Drsl4 (Dro4 protein), Drosophila melanogaster [Q8IRD6]

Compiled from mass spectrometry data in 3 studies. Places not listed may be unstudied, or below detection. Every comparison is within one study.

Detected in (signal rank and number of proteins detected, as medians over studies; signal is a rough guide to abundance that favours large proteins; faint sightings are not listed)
- head | no. 1800 of 5500 (2 studies, 630 to 3000)

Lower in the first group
- indirect flight muscles of adult Drosophila melanogaster; salm knockdown vs wild type: 2.8× (n=2)

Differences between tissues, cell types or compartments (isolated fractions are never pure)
- Drosophila melanogaster; jump muscle vs flight muscle: 2× higher (n=2)